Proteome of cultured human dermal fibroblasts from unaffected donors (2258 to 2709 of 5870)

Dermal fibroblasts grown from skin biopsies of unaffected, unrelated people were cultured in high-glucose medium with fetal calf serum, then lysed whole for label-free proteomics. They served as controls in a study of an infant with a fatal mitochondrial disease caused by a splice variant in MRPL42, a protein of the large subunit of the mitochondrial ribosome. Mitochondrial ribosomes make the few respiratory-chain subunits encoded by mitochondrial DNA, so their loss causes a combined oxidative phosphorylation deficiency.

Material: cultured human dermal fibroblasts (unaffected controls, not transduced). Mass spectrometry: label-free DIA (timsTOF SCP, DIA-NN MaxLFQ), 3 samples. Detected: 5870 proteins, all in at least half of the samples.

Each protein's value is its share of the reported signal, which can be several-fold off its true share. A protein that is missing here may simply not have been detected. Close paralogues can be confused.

| gene name | share (ppm) | found in |
| --- | --- | --- |
| F3 | 56 | 3/3 |
| PRKCA | 55 | 3/3 |
| NUP214 | 55 | 3/3 |
| STS | 55 | 3/3 |
| MPHOSPH10 | 55 | 3/3 |
| RBM17 | 55 | 3/3 |
| CRISPLD2 | 55 | 3/3 |
| SLFN5 | 55 | 3/3 |
| FOXK1 | 55 | 3/3 |
| PTBP3 | 55 | 3/3 |
| AHCTF1 | 55 | 3/3 |
| DNAJC1 | 55 | 3/3 |
| TGFBR2 | 55 | 3/3 |
| UCHL3 | 55 | 3/3 |
| ARHGEF7 | 55 | 3/3 |
| STAU1 | 55 | 3/3 |
| GPR107 | 55 | 3/3 |
| RRP1 | 54 | 3/3 |
| PWP1 | 54 | 3/3 |
| CHMP2B | 54 | 3/3 |
| TJAP1 | 54 | 3/3 |
| TMED5 | 54 | 3/3 |
| COBLL1 | 54 | 3/3 |
| ADK | 54 | 3/3 |
| FUT11 | 54 | 3/3 |
| RRS1 | 54 | 3/3 |
| RBPMS | 54 | 3/3 |
| RAB3A | 54 | 3/3 |
| JAK1 | 54 | 3/3 |
| RRP8 | 54 | 3/3 |
| NAGLU | 54 | 3/3 |
| ELMOD2 | 54 | 3/3 |
| PALM | 54 | 3/3 |
| CSNK2A1 | 54 | 3/3 |
| PXDN | 54 | 3/3 |
| SEPTIN8 | 54 | 3/3 |
| RABL6 | 54 | 3/3 |
| MAN2B2 | 54 | 3/3 |
| MRPS5 | 54 | 3/3 |
| GNL2 | 54 | 3/3 |
| TIMM9 | 54 | 3/3 |
| SULF1 | 53 | 3/3 |
| ARF6 | 53 | 3/3 |
| CUL3 | 53 | 3/3 |
| LTBP2 | 53 | 3/3 |
| EIF2B4 | 53 | 3/3 |
| HMCN1 | 53 | 3/3 |
| FUCA2 | 53 | 3/3 |
| PLSCR3 | 53 | 3/3 |
| MGLL | 53 | 3/3 |
| GLYR1 | 53 | 3/3 |
| PIP5K1A | 53 | 3/3 |
| PRRX2 | 53 | 3/3 |
| PURB | 53 | 3/3 |
| FAM136A | 53 | 3/3 |
| SRSF11 | 53 | 3/3 |
| KDSR | 53 | 3/3 |
| HMGA2 | 53 | 3/3 |
| ACOX3 | 53 | 3/3 |
| SNTB1 | 53 | 3/3 |
| PTGR1 | 53 | 3/3 |
| DNM1 | 53 | 3/3 |
| MRTO4 | 53 | 3/3 |
| BLMH | 53 | 3/3 |
| PPP3R1 | 53 | 3/3 |
| HS2ST1 | 53 | 3/3 |
| PAIP1 | 53 | 3/3 |
| SYVN1 | 53 | 3/3 |
| STX6 | 52 | 3/3 |
| NDUFA12 | 52 | 3/3 |
| PFKM | 52 | 3/3 |
| FLYWCH2 | 52 | 3/3 |
| CRIP1 | 52 | 3/3 |
| ARL6IP5 | 52 | 3/3 |
| ADM | 52 | 3/3 |
| ABCC1 | 52 | 3/3 |
| HMBS | 52 | 3/3 |
| ARHGEF40 | 52 | 3/3 |
| NDUFB4 | 52 | 3/3 |
| CSTF1 | 52 | 3/3 |
| STAT3 | 52 | 3/3 |
| MAN1A2 | 52 | 3/3 |
| MZT2B | 52 | 3/3 |
| RAB4B | 52 | 3/3 |
| DCTN4 | 52 | 3/3 |
| GCLM | 52 | 3/3 |
| RRP9 | 52 | 3/3 |
| MTX2 | 52 | 3/3 |
| GRB2 | 52 | 3/3 |
| RNASET2 | 52 | 3/3 |
| YES1 | 52 | 3/3 |
| DERA | 52 | 3/3 |
| WASHC5 | 52 | 3/3 |
| TBC1D9B | 52 | 3/3 |
| METAP2 | 52 | 3/3 |
| BPNT1 | 52 | 3/3 |
| FAF2 | 52 | 3/3 |
| TEX10 | 52 | 3/3 |
| BROX | 52 | 3/3 |
| COPS7B | 52 | 3/3 |
| MRPL32 | 52 | 3/3 |
| XPNPEP1 | 52 | 3/3 |
| FAM114A2 | 52 | 3/3 |
| UBE2N | 52 | 3/3 |
| THOC7 | 52 | 3/3 |
| NAGK | 52 | 3/3 |
| RETSAT | 52 | 3/3 |
| LAMB2 | 52 | 3/3 |
| KRT85 | 52 | 2/3 |
| EIF3G | 52 | 3/3 |
| VPS18 | 51 | 3/3 |
| DHX38 | 51 | 3/3 |
| RBM26 | 51 | 3/3 |
| ACSF2 | 51 | 3/3 |
| BORCS5 | 51 | 3/3 |
| PREP | 51 | 3/3 |
| NIPSNAP2 | 51 | 3/3 |
| PAPSS1 | 51 | 3/3 |
| MYCBP | 51 | 3/3 |
| ACTL6A | 51 | 3/3 |
| GATAD2A | 51 | 3/3 |
| MICU2 | 51 | 3/3 |
| PUM1 | 51 | 3/3 |
| SPRYD7 | 51 | 3/3 |
| SESTD1 | 51 | 3/3 |
| DNAJC7 | 51 | 3/3 |
| PITPNB | 51 | 3/3 |
| CCDC86 | 51 | 3/3 |
| S100A8 | 51 | 3/3 |
| POGLUT2 | 51 | 3/3 |
| IDUA | 51 | 3/3 |
| PIGS | 51 | 3/3 |
| THUMPD1 | 51 | 3/3 |
| TSNAX | 51 | 3/3 |
| TM9SF2 | 51 | 3/3 |
| USP15 | 51 | 3/3 |
| NAT10 | 51 | 3/3 |
| TMEM120A | 50 | 3/3 |
| ITM2C | 50 | 3/3 |
| SLC25A20 | 50 | 3/3 |
| CETN2 | 50 | 3/3 |
| ARFGEF2 | 50 | 3/3 |
| MFN2 | 50 | 3/3 |
| VPS28 | 50 | 3/3 |
| TOMM34 | 50 | 3/3 |
| NDUFA7 | 50 | 3/3 |
| CWC15 | 50 | 3/3 |
| UBXN1 | 50 | 3/3 |
| RUFY1 | 50 | 3/3 |
| PTGFRN | 50 | 3/3 |
| RASA3 | 50 | 3/3 |
| NEGR1 | 50 | 3/3 |
| TPRKB | 50 | 3/3 |
| VBP1 | 50 | 3/3 |
| BZW2 | 50 | 3/3 |
| ENPP4 | 50 | 3/3 |
| BDH2 | 50 | 3/3 |
| HPRT1 | 50 | 3/3 |
| ARFGEF1 | 50 | 3/3 |
| DHRS1 | 50 | 3/3 |
| BUD31 | 50 | 3/3 |
| WDR3 | 50 | 3/3 |
| TRNT1 | 50 | 3/3 |
| NCALD | 50 | 3/3 |
| MRPL18 | 50 | 3/3 |
| UTP18 | 50 | 3/3 |
| ZNF512 | 50 | 3/3 |
| NELFB | 49 | 3/3 |
| WIPI1 | 49 | 3/3 |
| PIP4K2B | 49 | 3/3 |
| UBR4 | 49 | 3/3 |
| SFXN1 | 49 | 3/3 |
| VLDLR | 49 | 3/3 |
| ALDH6A1 | 49 | 3/3 |
| SRPK1 | 49 | 3/3 |
| AMPD3 | 49 | 3/3 |
| DHRS4 | 49 | 3/3 |
| CPT2 | 49 | 3/3 |
| MYO5A | 49 | 3/3 |
| ZFPL1 | 49 | 3/3 |
| ACOT1 | 49 | 3/3 |
| FZD1 | 49 | 3/3 |
| OSBPL5 | 49 | 3/3 |
| WDR82 | 49 | 3/3 |
| VPS35L | 49 | 3/3 |
| ARAF | 49 | 3/3 |
| MBD2 | 49 | 3/3 |
| SSPN | 49 | 3/3 |
| UHRF2 | 49 | 3/3 |
| PXN | 49 | 3/3 |
| PCNP | 49 | 3/3 |
| PKD2 | 49 | 3/3 |
| C12orf57 | 49 | 3/3 |
| INPP5A | 49 | 3/3 |
| GTF2F1 | 49 | 3/3 |
| EIF4A2 | 49 | 3/3 |
| DEK | 49 | 3/3 |
| CSPG4 | 49 | 3/3 |
| DRAP1 | 49 | 3/3 |
| RIC8A | 49 | 3/3 |
| PDHX | 49 | 3/3 |
| MRPS17 | 48 | 3/3 |
| NIPSNAP1 | 48 | 3/3 |
| POLR1B | 48 | 3/3 |
| SPTLC2 | 48 | 3/3 |
| DNM1L | 48 | 3/3 |
| PHLDB2 | 48 | 3/3 |
| SRM | 48 | 3/3 |
| ABCD3 | 48 | 3/3 |
| SLC25A13 | 48 | 3/3 |
| NOC2L | 48 | 3/3 |
| DTD1 | 48 | 3/3 |
| GIT2 | 48 | 3/3 |
| PARP4 | 48 | 3/3 |
| ADGRE5 | 48 | 3/3 |
| DPY19L1 | 48 | 3/3 |
| FXR2 | 48 | 3/3 |
| SERPINB8 | 48 | 3/3 |
| STK25 | 48 | 3/3 |
| GCC2 | 48 | 3/3 |
| SAFB2 | 48 | 3/3 |
| UMAD1 | 48 | 3/3 |
| NUP155 | 48 | 3/3 |
| NXF1 | 48 | 3/3 |
| CSNK2A2 | 48 | 3/3 |
| PTGES2 | 48 | 3/3 |
| IDH3B | 48 | 3/3 |
| CRELD1 | 48 | 3/3 |
| NOLC1 | 48 | 3/3 |
| TRAPPC5 | 48 | 3/3 |
| AFAP1 | 48 | 3/3 |
| EXT2 | 48 | 3/3 |
| SUPT6H | 48 | 3/3 |
| GOLT1B | 48 | 3/3 |
| SLC4A7 | 48 | 3/3 |
| WASHC4 | 48 | 3/3 |
| DHRS3 | 48 | 3/3 |
| PREB | 48 | 3/3 |
| VPS53 | 47 | 3/3 |
| MAK16 | 47 | 3/3 |
| CPPED1 | 47 | 3/3 |
| SETD7 | 47 | 3/3 |
| IMPA1 | 47 | 3/3 |
| RB1 | 47 | 3/3 |
| POLR2K | 47 | 3/3 |
| KGD4 | 47 | 3/3 |
| PAPPA | 47 | 3/3 |
| STX2 | 47 | 3/3 |
| NFU1 | 47 | 3/3 |
| RBM12 | 47 | 3/3 |
| CERCAM | 47 | 3/3 |
| RASA1 | 47 | 3/3 |
| IPO7 | 47 | 3/3 |
| PIP4P1 | 47 | 3/3 |
| RBMS2 | 47 | 3/3 |
| INTS6 | 47 | 3/3 |
| BICC1 | 47 | 3/3 |
| TOM1L2 | 47 | 3/3 |
| WTAP | 47 | 3/3 |
| BCL7B | 47 | 3/3 |
| ASPSCR1 | 47 | 3/3 |
| INIP | 46 | 3/3 |
| LEMD3 | 46 | 3/3 |
| SNIP1 | 46 | 3/3 |
| EGFR | 46 | 3/3 |
| TSG101 | 46 | 3/3 |
| GPC4 | 46 | 2/3 |
| PIGK | 46 | 3/3 |
| DCBLD1 | 46 | 3/3 |
| NDUFS4 | 46 | 3/3 |
| NFXL1 | 46 | 3/3 |
| RAB33B | 46 | 3/3 |
| MRPL58 | 46 | 3/3 |
| ADSS2 | 46 | 3/3 |
| NUP58 | 46 | 3/3 |
| NGDN | 46 | 3/3 |
| KRT78 | 46 | 2/3 |
| ABCF2 | 46 | 3/3 |
| COMMD3 | 46 | 3/3 |
| USP5 | 46 | 3/3 |
| CUL2 | 46 | 3/3 |
| DDX27 | 46 | 3/3 |
| RDH14 | 46 | 3/3 |
| NUP50 | 46 | 3/3 |
| EIF2B1 | 46 | 3/3 |
| PLAUR | 46 | 3/3 |
| GNPDA1 | 46 | 3/3 |
| MTA1 | 46 | 3/3 |
| EXOSC8 | 46 | 3/3 |
| NFKB1 | 46 | 3/3 |
| EPS8 | 46 | 3/3 |
| UBE2Z | 46 | 3/3 |
| PGLS | 46 | 3/3 |
| CDK7 | 46 | 3/3 |
| MRPL30 | 46 | 3/3 |
| BCAS2 | 45 | 3/3 |
| TOMM40 | 45 | 3/3 |
| POP4 | 45 | 3/3 |
| ARMCX1 | 45 | 3/3 |
| SNX17 | 45 | 3/3 |
| PYGM | 45 | 3/3 |
| COL16A1 | 45 | 3/3 |
| CEMIP2 | 45 | 3/3 |
| BLVRA | 45 | 3/3 |
| RRAGC | 45 | 3/3 |
| IFIT5 | 45 | 3/3 |
| CLDND1 | 45 | 3/3 |
| CYRIB | 45 | 3/3 |
| TRIM4 | 45 | 3/3 |
| HDAC2 | 45 | 3/3 |
| BIN1 | 45 | 3/3 |
| LCLAT1 | 45 | 3/3 |
| RBM12B | 45 | 3/3 |
| NCKAP1 | 45 | 3/3 |
| STON2 | 45 | 3/3 |
| THOC1 | 45 | 3/3 |
| GAS6 | 45 | 3/3 |
| CPOX | 45 | 3/3 |
| EXOC1 | 45 | 3/3 |
| FAH | 45 | 3/3 |
| PLAC9 | 45 | 3/3 |
| UFSP2 | 45 | 3/3 |
| PPP2CB | 45 | 3/3 |
| NDUFA4 | 45 | 3/3 |
| MRPS27 | 45 | 3/3 |
| FTO | 45 | 3/3 |
| SEMA3C | 44 | 3/3 |
| DCTN3 | 44 | 3/3 |
| POP1 | 44 | 3/3 |
| ILKAP | 44 | 3/3 |
| ARMCX2 | 44 | 3/3 |
| GLA | 44 | 3/3 |
| SLC2A1 | 44 | 3/3 |
| PODN | 44 | 3/3 |
| ECI1 | 44 | 3/3 |
| HIGD1A | 44 | 3/3 |
| XXYLT1 | 44 | 3/3 |
| ZNF207 | 44 | 3/3 |
| ADIRF | 44 | 3/3 |
| ETFDH | 44 | 3/3 |
| FRMD8 | 44 | 3/3 |
| ATP6AP2 | 44 | 3/3 |
| NOL9 | 44 | 3/3 |
| NCOA5 | 44 | 3/3 |
| NFIC | 44 | 3/3 |
| TUBG1 | 44 | 3/3 |
| KRT73 | 44 | 3/3 |
| RAVER1 | 44 | 3/3 |
| RAPH1 | 44 | 3/3 |
| FAHD2A | 44 | 3/3 |
| MAP7D1 | 44 | 3/3 |
| MRPL16 | 44 | 3/3 |
| ARL15 | 44 | 3/3 |
| PNPLA6 | 44 | 3/3 |
| MARK2 | 44 | 3/3 |
| REEP3 | 44 | 3/3 |
| MRPL4 | 44 | 3/3 |
| TENM2 | 44 | 3/3 |
| MOB1B/MOB1A | 44 | 3/3 |
| LMOD1 | 44 | 3/3 |
| STK38 | 44 | 3/3 |
| CUX1 | 44 | 3/3 |
| ISY1 | 44 | 3/3 |
| PRPF4 | 44 | 3/3 |
| MRPS31 | 44 | 3/3 |
| SMARCE1 | 44 | 3/3 |
| VPS37B | 43 | 3/3 |
| DNTTIP2 | 43 | 3/3 |
| FAM234A | 43 | 3/3 |
| NUP98 | 43 | 3/3 |
| SDC1 | 43 | 3/3 |
| C2orf49 | 43 | 3/3 |
| SLC16A3 | 43 | 3/3 |
| TMEM192 | 43 | 3/3 |
| TXNRD2 | 43 | 3/3 |
| TIPRL | 43 | 3/3 |
| EMC3 | 43 | 3/3 |
| GOLGA7 | 43 | 3/3 |
| PLD3 | 43 | 3/3 |
| MCRIP1 | 43 | 3/3 |
| SRC | 43 | 3/3 |
| ZCCHC8 | 43 | 3/3 |
| ATXN10 | 43 | 3/3 |
| DNPEP | 43 | 3/3 |
| SDC4 | 43 | 3/3 |
| ROBO1 | 43 | 3/3 |
| MMUT | 43 | 3/3 |
| GMPPB | 43 | 3/3 |
| UBQLN1 | 43 | 3/3 |
| CASP3 | 43 | 3/3 |
| RABGAP1 | 43 | 3/3 |
| DHX36 | 43 | 3/3 |
| ARMC1 | 43 | 3/3 |
| IST1 | 43 | 3/3 |
| MICU1 | 43 | 3/3 |
| IWS1 | 43 | 3/3 |
| PPFIA1 | 43 | 3/3 |
| RAP1GDS1 | 43 | 3/3 |
| CTR9 | 42 | 3/3 |
| WASH6P | 42 | 3/3 |
| APOL2 | 42 | 3/3 |
| SVEP1 | 42 | 3/3 |
| RPA1 | 42 | 3/3 |
| ZNF318 | 42 | 3/3 |
| SIDT2 | 42 | 3/3 |
| GLT8D2 | 42 | 3/3 |
| MSH2 | 42 | 3/3 |
| SNX27 | 42 | 3/3 |
| RABEP1 | 42 | 3/3 |
| ZC3H11A | 42 | 3/3 |
| ARHGEF17 | 42 | 3/3 |
| THOC2 | 42 | 3/3 |
| VPS25 | 42 | 3/3 |
| MRPS9 | 42 | 3/3 |
| EDC3 | 42 | 3/3 |
| RTF1 | 42 | 3/3 |
| NDUFS2 | 42 | 3/3 |
| PPL | 42 | 3/3 |
| DHX30 | 42 | 3/3 |
| PLCB3 | 42 | 3/3 |
| SORD | 42 | 3/3 |
| MRPL41 | 42 | 3/3 |
| PRKAA1 | 42 | 3/3 |
| RIF1 | 42 | 3/3 |
| MOB4 | 42 | 3/3 |
| SPECC1 | 42 | 3/3 |
| DIDO1 | 42 | 3/3 |
| CPNE1 | 42 | 3/3 |
| DZIP1 | 42 | 3/3 |
| UBQLN2 | 42 | 3/3 |
| MAP2K3 | 42 | 3/3 |
| DAP3 | 42 | 3/3 |
| BICD2 | 42 | 3/3 |
| STC2 | 42 | 3/3 |
| TIMM23 | 42 | 3/3 |
| SELENOS | 42 | 3/3 |
| ACTR10 | 42 | 3/3 |
| ATL1 | 41 | 3/3 |
| MAPK14 | 41 | 3/3 |
| PPP3CA | 41 | 3/3 |
| STIM1 | 41 | 3/3 |
| AZGP1 | 41 | 3/3 |
| UBE4A | 41 | 3/3 |
| IGF2BP1 | 41 | 3/3 |
| IRF2BP2 | 41 | 3/3 |
| PRPSAP1 | 41 | 3/3 |
| MAGT1 | 41 | 3/3 |
| NCK2 | 41 | 2/3 |
| FMNL2 | 41 | 3/3 |
| DIMT1 | 41 | 3/3 |
| BABAM2 | 41 | 3/3 |
| CTBS | 41 | 3/3 |